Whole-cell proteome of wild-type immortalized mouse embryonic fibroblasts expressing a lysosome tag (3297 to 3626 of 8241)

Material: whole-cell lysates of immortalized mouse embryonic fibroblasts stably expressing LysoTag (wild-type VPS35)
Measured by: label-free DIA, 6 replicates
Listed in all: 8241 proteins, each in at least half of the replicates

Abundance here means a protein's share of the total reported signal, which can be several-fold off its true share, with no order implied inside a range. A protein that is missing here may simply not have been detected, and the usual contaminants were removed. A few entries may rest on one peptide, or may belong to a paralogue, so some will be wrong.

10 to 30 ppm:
Gene	Accession
Ablim1	Q8K4G5
Abt1	Q9QYL7
Actr10	Q9QZB7
Acyp1	P56376
Add3	Q9QYB5
Adissp	Q9D1K7
Agpat3	Q9D517
Agpat4	Q8K4X7
Akt1s1	Q9D1F4
Alg10b	Q3UGP8
Alkbh5	Q3TSG4
Amdhd2	Q8JZV7
Amfr	Q9R049
Anapc5	Q8BTZ4
Ankle2	Q6P1H6
Apip	Q9WVQ5
Arhgef16	Q3U5C8
Arhgef7	Q9ES28
Arid2	E9Q7E2
Arid5b	Q8BM75
Arl6ip6	Q8BH07
Arpc1a	Q9R0Q6
Arsa	P50428
Arxes1/Arxes2	C0HK79
Ash2l	Q91X20
Asl	Q91YI0
Atp6v0a2	P15920
Atxn1l	P0C7T6
Aurka	P97477
Bckdk	O55028
Bod1l	E9Q6J5
Bphl	Q8R164
Bud23	Q9CY21
Camsap1	A2AHC3
Cand2	Q6ZQ73
Cavin4	A2AMM0
Cbl	P22682
Cbr4	Q91VT4
Ccdc134	Q8C7V8
Ccdc86	Q9JJ89
Ccs	Q9WU84
Cebpz	P53569
Celf2	Q9Z0H4
Cep55	Q8BT07
Cfap36	Q8C6E0
Chrac1	Q9JKP8
Ciao1	Q99KN2
Ciapin1	Q8WTY4
Cirbp	P60824
Clcn5	Q9WVD4
Clcn7	O70496
Clpb	Q60649
Cmas	Q99KK2
Cnot10	Q8BH15
Coa6	Q8BGD8
Cog7	Q3UM29
Comtd1	Q8BIG7
Cotl1	Q9CQI6
Cox7c	P17665
Crabp2	P22935
Crot	Q9DC50
Csnk1e	Q9JMK2
Csnk1g1/Csnk1g2/Csnk1g3	Q8BTH8
Ctdp1	Q7TSG2
Cwc15	Q9JHS9
Cwc22	Q8C5N3
Cwc27	Q3TKY6
Cyp1a2	P00186
Dcaf7	P61963
Dctn6	Q9WUB4
Ddr1/Ddr2	Q03146
Ddx20	Q9JJY4
Dennd4c	A6H8H2
Derl2	Q8BNI4
Desi1	Q9CQT7
Dip2a	Q8BWT5
Dnajc1	Q61712
Echdc1	Q9D9V3
Edem3	Q2HXL6
Eif4g3	Q80XI3
Elmod2	Q8BGF6
Elovl1	Q9JLJ5
Enoph1	Q8BGB7
Ep400	Q8CHI8
Eps8	Q08509
Erbb2/Egfr/Erbb4	P70424
Erlec1	Q8VEH8
Exoc4	O35382
Fam20b	Q8VCS3
Fblim1	Q71FD7
Fbxo30	Q8BJL1
Fcf1	Q9CTH6
Fhod1	Q6P9Q4
Fkbp14	P59024
Fmnl2	A2APV2
Foxk1	P42128
FRRS1	Q8K385
Fyco1	Q8VDC1
Gale	Q8R059
Galm	Q8K157
Gfus	P23591
Ggcx	Q9QYC7
Git1/Git2	Q68FF6
Glmp	Q9JHJ3
Glrx5	Q80Y14
Glt8d2	Q640P4
Gna13	P27601
Gne	Q91WG8
Gnl2	Q99LH1
Gtf3c2	Q8BL74
Gtf3c4	Q8BMQ2
Gtf3c5	Q8R2T8
Gtpbp3	Q923K4
Hars2	Q99KK9
Hdac3	O88895
Igbp1	Q61249
Ints1	Q6P4S8
Ints2	Q80UK8
Ints7	Q7TQK1
Irf2bpl	Q8K3X4
Irf9	Q61179
Islr	Q6GU68
Itga1	Q3V3R4
Jun	P05627
Kat7	Q5SVQ0
Kiaa1671	Q8BRV5
Kif11	Q6P9P6
Kif20a	P97329
Kifbp	Q6ZPU9
Kmt2a	P55200
L2hgdh	Q91YP0
Lage3	Q9CR70
Lancl1	O89112
Letmd1	Q924L1
Lig3	P97386
Llgl1	Q80Y17
Lrrc58	Q3UGP9
Lrrc7	Q80TE7
Lsm3	P62311
Map2k3/Map2k6	O09110
Mapkapk5	O54992
Mcts2/Mcts1	Q9CQ21
Mdc1	Q5PSV9
Med16	Q6PGF3
Med25	Q8VCB2
Minpp1	Q9Z2L6
Mks1	Q5SW45
Mnat1	P51949
Mon2	Q80TL7
Mpv17	P19258
Mri1	Q9CQT1
Mrpl19	Q9D338
Mrpl48	Q8JZS9
Mrpl50	Q8VDT9
Mrps30	Q9D0G0
Mrps35	Q8BJZ4
Mrps5	Q99N87
Mtmr2	Q9Z2D1
Mvd	Q99JF5
Myd88	P22366
Nacc1	Q7TSZ8
Nagk	Q9QZ08
Ncor2	Q9WU42
Nectin2	P32507
Nedd1	P33215
Neu1	O35657
Nfs1	Q9Z1J3
Niban1	Q3UW53
Nmd3	Q99L48
Nmi	O35309
Nol10	Q5RJG1
Nova1	Q9JKN6
Nr2f2/Nr2f1	P43135
Nradd	Q8CJ26
Nsd2	Q8BVE8
Nt5c3b	Q3UFY7
Nt5dc3	Q3UHB1
Nubp1	Q9R060
Odr4	Q4PJX1
Otud6b	Q8K2H2
P4ha3	Q6W3F0
Pak4	Q8BTW9
Papola	Q61183
Papss2	O88428
Pard3	Q99NH2
Pcid2	Q8BFV2
Pcyox1l	Q8C7K6
Pde8a	O88502
Pdp1	Q3UV70
Peak1	Q69Z38
Penk	P22005
Pfkm	P47857
Phf14	Q9D4H9
Phf6	Q9D4J7
Phip	Q8VDD9
Phldb1	Q6PDH0
Phpt1	Q9DAK9
Pip4k2a/Pip4k2b	O70172
Pip4p1	Q3TWL2
Pip5k1a	P70182
Plat	P11214
Pmvk	Q9D1G2
Pold2	O35654
Pold3	Q9EQ28
Pole3	Q9JKP7
Polr1a	O35134
Polr1b	P70700
Polr2g	P62488
Ppfia3	P60469
Ppil4	Q9CXG3
Ppm1a	P49443
Ppp1r10	Q80W00
Ppp2r1b	Q7TNP2
Ppp6r3	Q922D4
Prkce	P16054
Prkra	Q9WTX2
Prr14	Q7TPN9
Psmb10	O35955
Psme4	Q5SSW2
Ptp4a2/Ptp4a1	O70274
Pxk	Q8BX57
Qtrt1	Q9JMA2
Rab11fip5	Q8R361
Rab31	Q921E2
Rab4a/Rab4b	P56371
Rab4b	Q91ZR1
Rabac1	Q9Z0S9
Rap2a	Q80ZJ1
Rbbp9	O88851
Rbm19	Q8R3C6
Rbm27/Rbm26	Q5SFM8
Rcor1	Q8CFE3
Rin1	Q921Q7
Ripk1	Q60855
Ripor1	Q68FE6
Rmdn3	Q3UJU9
Rnaset2a/Rnaset2b	C0HKG5
Rpp38	Q80UU2
Rps6ka4	Q9Z2B9
Rps6kc1	Q8BLK9
Rtp4	Q9ER80
Rwdd1	Q9CQK7
Rwdd4	Q9CPR1
Safb2	Q80YR5
Sco2	Q8VCL2
Sdf4	Q61112
Sec61a2	Q9JLR1
Sec61g	P60060
Serhl	Q9EPB5
Setd2	E9Q5F9
Sh3bp1	P55194
Sh3kbp1	Q8R550
Slc11a2	P49282
Slc12a7	Q9WVL3
Slc25a13	Q9QXX4
Slfn9	B1ARD6
Slmap	Q3URD3
Smdt1	Q9DB10
Smn1	P97801
Smpd1	Q04519
Smpd4	Q6ZPR5
Snap47	Q8R570
Snx15	Q91WE1
Sord	Q64442
Sp100	O35892
Spag7	Q7TNE3
Spg21	Q9CQC8
Spryd4	Q91WK1
Srp19	Q9D7A6
Stag1	Q9D3E6
Stam2/Stam	O88811
Sts	P50427
Sugp1	Q8CH02
Surf6	P70279
Svep1	A2AVA0
Synpo	Q8CC35
Tacc1	Q6Y685
Tbc1d10a	P58802
Tbc1d17	Q8BYH7
Tbc1d2b	Q3U0J8
Tbk1	Q9WUN2
Tcf12	Q61286
Tes	P47226
Thoc7	Q7TMY4
Tmed3	Q78IS1
Tmem120a	Q8C1E7
Tmem160	Q9D938
Tmem209	Q8BRG8
Tmlhe	Q91ZE0
Tns2	Q8CGB6
Tor1a	Q9ER39
Tp53bp1	P70399
Traf5	P70191
Trappc4	Q9ES56
Trappc6b	Q9D289
Trim25	Q61510
Triobp	Q99KW3
Trip13	Q3UA06
Trmt10c	Q3UFY8
Trmt1l	A2RSY6
Trmt5	Q9D0C4
Trmu	Q9DAT5
Trrap	Q80YV3
Tsen34	Q8BMZ5
Tubgcp2	Q921G8
Txnrd2/Txnrd1	Q9JLT4
Uap1	Q91YN5
Ube2s	Q921J4
Ube3c	Q80U95
Ubr2	Q6WKZ8
Ubtd2/Ubtd1	Q6PGH0
Upf2	A2AT37
Urod	P70697
Use1	Q9CQ56
Vamp7	P70280
Vmp1	Q99KU0
Vps11	Q91W86
Vps33a	Q9D2N9
Vps72	Q62481
Washc1	Q8VDD8
Wdr20	Q9D5R2
Wdr70	Q3TWF6
Wipi2	Q80W47
Xab2	Q9DCD2
Xpot	Q9CRT8
Ythdc1	E9Q5K9
Znf148	Q61624
Znf330	Q922H9
Zyg11b	Q3UFS0
Zzef1	Q5SSH7